== Saccharomyces cerevisiae FSH3 – Family of serine hydrolases 3 ==

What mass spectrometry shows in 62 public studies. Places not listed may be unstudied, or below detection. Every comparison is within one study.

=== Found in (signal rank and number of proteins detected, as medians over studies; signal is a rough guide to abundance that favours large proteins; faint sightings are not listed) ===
- cultured cells; #1600 of 3400 (58 studies, middle half 1300 to 1900)

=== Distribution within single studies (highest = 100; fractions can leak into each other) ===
- fractions of cultured cells: cytosol 100, 1,000 g pellet 30, 78,000 g pellet 29, 3,000 g pellet 27, down to 6,000 g pellet 18

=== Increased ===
- tunicamycin (4 h) vs untreated [wild-type Saccharomyces cerevisiae cells grown in SCD medium]: 1.5× (n=4)
- nitrogen limitation (C/N 50) vs carbon limitation [Saccharomyces cerevisiae chemostat cultures at dilution rate 0.2 per hour]: 1.7× (n=2)
- Hsf1 depletion with Msn2/Msn4 deletion vs wild type, at 37 °C for 60 min [Saccharomyces cerevisiae cells]: 1.9× (n=3)
- 42 °C for 30 min vs 25 °C, control strain [Saccharomyces cerevisiae anchor-away strain cells]: 2.2× (n=3)
- 42 °C for 30 min vs 25 °C, Hsf1-depleted Msn2/4-deleted cells [Saccharomyces cerevisiae anchor-away strain cells]: 2.7× (n=3)
- prior heat shock vs no heat shock, 1 h glucose starvation with antimycin A [haploid Saccharomyces cerevisiae cells grown in SCD medium]: 1.6× (n=4)
- 37 °C vs 23 °C in wild type [mitochondria isolated from Saccharomyces cerevisiae YPH499 cells]: 1.8× (n=4)

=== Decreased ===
- 46 °C for 10 min vs 25 °C [soluble fraction of Saccharomyces cerevisiae cultures]: quantified only in 25 °C (n=3)
- 46 °C for 30 min vs 25 °C [soluble fraction of Saccharomyces cerevisiae cultures]: quantified only in 25 °C (n=3)
- Hsf1 depletion with Msn2/Msn4 deletion vs wild type, at 42 °C for 60 min [Saccharomyces cerevisiae cells]: quantified only in WT soluble 42C (n=3)

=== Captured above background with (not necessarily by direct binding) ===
- HA-PUB1 mutant N pull-down vs background control pull-down [anti-HA pull-downs from Saccharomyces cerevisiae cell lysates]: 2.5× (n=5)
- GFP-Atg11 pull-down vs GFP alone [anti-GFP pull-downs from phosphate-starved Saccharomyces cerevisiae cells]: quantified only in Atg11 with Pho81 (n=4)